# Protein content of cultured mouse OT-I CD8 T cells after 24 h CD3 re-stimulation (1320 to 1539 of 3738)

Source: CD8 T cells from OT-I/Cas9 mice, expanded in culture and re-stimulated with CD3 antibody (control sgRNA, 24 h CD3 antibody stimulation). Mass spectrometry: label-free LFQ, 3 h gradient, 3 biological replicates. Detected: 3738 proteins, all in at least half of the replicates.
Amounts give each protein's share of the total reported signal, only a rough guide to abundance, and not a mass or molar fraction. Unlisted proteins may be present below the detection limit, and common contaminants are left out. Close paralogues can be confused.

gene	accession	share (ppm)
Denr	Q9CQJ6	72
Rbm15	Q0VBL3	72
Kif15	Q6P9L6	72
Crlf3	Q9Z2L7	71
Cherp	Q8CGZ0	71
Impdh1	P50096	71
Cc2d1b	Q8BRN9	71
Timm10	P62073	71
Lgals3bp	Q07797	71
Smu1	Q3UKJ7	71
Blvra	Q9CY64	71
Fam50a	Q9WV03	71
Acap1	Q8K2H4	71
Crnkl1	P63154	71
Rbm27	Q5SFM8	70
Tial1	P70318	70
Psmd12	Q9D8W5	70
Zfr	O88532	70
Luc7l	Q9CYI4	70
Rps6ka1	P18653	70
Pml	Q60953	70
Serf2/Serf1	P84102	70
Creb1	Q01147	70
Kgd4	Q9CQX8	70
Rab5c	P35278	70
Dnajb1	Q9QYJ3	70
Nemf	Q8CCP0	69
Rbm38/Rbm24	Q62176	69
Ubap2	Q91VX2	69
Sympk	Q80X82	69
Arhgef6	Q8K4I3	69
Clic4	Q9QYB1	69
Aimp2	Q8R010	69
Plrg1	Q922V4	69
Ahsa1	Q8BK64	69
Got1	P05201	69
Chchd2	Q9D1L0	69
Snrpe	P62305	69
Stx8	O88983	69
Tsn	Q62348	68
Uqcrfs1	Q9CR68	68
Srp14	P16254	68
Hdgfl2	Q3UMU9	68
Rnf20	Q5DTM8	68
Wdr76	A6PWY4	68
Ccar2	Q8VDP4	68
Rrm1	P07742	68
Gtf2i	Q9ESZ8	68
Hells	Q60848	67
Sart3	Q9JLI8	67
Limd2	Q8BGB5	67
Xpo1	Q6P5F9	67
Chmp1a	Q921W0	67
Pin1	Q9QUR7	67
Aco1	P28271	67
Dhfr	P00375	67
Dtx3l	Q3UIR3	67
Lrpap1	P55302	67
Dis3	Q9CSH3	67
Abi1	Q8CBW3	66
Rrp7a	Q9D1C9	66
Dnajc1	Q61712	66
Nup88	Q8CEC0	66
Ctnnbl1	Q9CWL8	66
Rbm7	Q9CQT2	66
Epb41l2	O70318	66
Kpna4	O35343	66
Psph	Q99LS3	66
Stat6	P52633	65
Gbp5	Q8CFB4	65
Utp15	Q8C7V3	65
Cd48	P18181	65
Gmfb	Q9CQI3	65
Exosc10	P56960	65
Traf1	P39428	65
Tubb6	Q922F4	64
Ssu72	Q9CY97	64
Spag7	Q7TNE3	64
Scfd1	Q8BRF7	64
Ranbp3	Q9CT10	64
Pdcl3	Q8BVF2	64
Csk	P41241	64
Snx12	O70493	64
Spag9	Q58A65	64
Chd1	P40201	64
Acadvl	P50544	64
Brix1	Q9DCA5	64
Gfpt1	P47856	64
Cd82	P40237	64
Snx6	Q6P8X1	64
Gtpbp1	O08582	63
Ppp1r18	Q8BQ30	63
Twf2	Q9Z0P5	63
Sra1	Q80VJ2	63
Ccdc12	Q8R344	63
Pik3r1	P26450	63
Msh2	P43247	62
Nup35	Q8R4R6	62
Cd247	P24161	62
Cluh	Q5SW19	62
Lypla2	Q9WTL7	62
Map7d1	A2AJI0	62
Sec22b	O08547	62
Dennd2d	Q91VV4	62
Crabp2	P22935	62
Gimap9	G3X987	62
Utp20	Q5XG71	62
Cog1	Q9Z160	62
Rpl7l1	Q9D8M4	62
Letm1	Q9Z2I0	62
Arhgap30	Q640N3	62
Sec23ip	Q6NZC7	62
Txndc5	Q91W90	62
Hemgn	Q9ERZ0	62
Ncbp2	Q9CQ49	62
Tnpo1	Q8BFY9	61
Pitrm1	Q8K411	61
P4ha1	Q60715	61
Paf1	Q8K2T8	61
Ptk2b	Q9QVP9	61
Dok2	O70469	61
Ddx10	Q80Y44	61
Ciapin1	Q8WTY4	61
Grhpr	Q91Z53	61
Nedd4	P46935	61
Ncoa5	Q91W39	60
Stk39	Q9Z1W9	60
Sh3bgrl	Q9JJU8	60
Nckap1l	Q8K1X4	60
Glo1	Q9CPU0	60
Brk1	Q91VR8	60
Pycr2	Q922Q4	60
Ndufs8	Q8K3J1	60
Cpne1	Q8C166	60
Npc2	Q9Z0J0	59
Suclg2	Q9Z2I8	59
Kpna3	O35344	59
Rrp1	P56183	59
Rif1	Q6PR54	59
Brd4	Q9ESU6	59
Gpx1	P11352	59
Ncor1	Q60974	59
Hmgn1	P18608	59
Ppp1r8	Q8R3G1	59
Cycs	P62897	58
Rprd1b	Q9CSU0	58
Ermp1	Q3UVK0	58
Safb2	Q80YR5	58
Baz1a	O88379	58
Nob1	Q8BW10	58
Myo18a	Q9JMH9	58
Syne1	Q6ZWR6	58
Acaca	Q5SWU9	58
Ago2	Q8CJG0	58
Ankrd17	Q99NH0	57
Cblb	Q3TTA7	57
Polr1g	Q76KJ5	57
Atp2a3	Q64518	57
Prmt5	Q8CIG8	57
Gmds	Q8K0C9	57
Ppp2r1b	Q7TNP2	57
Ndufa6	Q9CQZ5	57
Ftl1	P29391	57
Lsm8	Q6ZWM4	57
Arid1b	E9Q4N7	57
Ptms	Q9D0J8	57
Cpox	P36552	57
Capn1	O35350	57
Polr1a	O35134	57
Aacs	Q9D2R0	57
Rpia	P47968	57
Adrm1	Q9JKV1	57
Isy1	Q69ZQ2	57
Pqbp1	Q91VJ5	57
Phf2	Q9WTU0	56
Ndufb10	Q9DCS9	56
Eef1e1	Q9D1M4	56
Ilk	O55222	56
Czib	Q8BHG2	56
Gemin5	Q8BX17	56
Fkbp15	Q6P9Q6	56
Tpx2	A2APB8	56
Mphosph10	Q810V0	56
Actr1a	P61164	56
Stim1	P70302	56
Ikzf3	O08900	56
Bzw2	Q91VK1	56
Ppp1r11	Q8K1L5	56
Llph	Q9D945	56
Smndc1	Q8BGT7	56
Map2k2	Q63932	56
Rabep2	Q91WG2	55
Golga5	Q9QYE6	55
Psmb4	P99026	55
Utp11	Q9CZJ1	55
Ptpn1	P35821	55
Trip12	G5E870	55
Swap70	Q6A028	55
Kifc1	Q9QWT9	55
Asns	Q61024	55
Exosc1	Q9DAA6	55
Chmp1b1	Q99LU0	55
Ripk1	Q60855	55
Cpsf2	O35218	55
Cbx1	P83917	55
Tsr1	Q5SWD9	54
Arpc5l	Q9D898	54
Zbp1	Q9QY24	54
Cox7a2	P48771	54
Ncapd2	Q8K2Z4	54
Nup54	Q8BTS4	54
Niban1	Q3UW53	54
Slc2a1	P17809	54
Drg2	Q9QXB9	54
Mat2b	Q99LB6	53
Kif11	Q6P9P6	53
Ptpn2	Q06180	53
Tfam	P40630	53
Lag3	Q61790	53
Psmg2	Q9EST4	53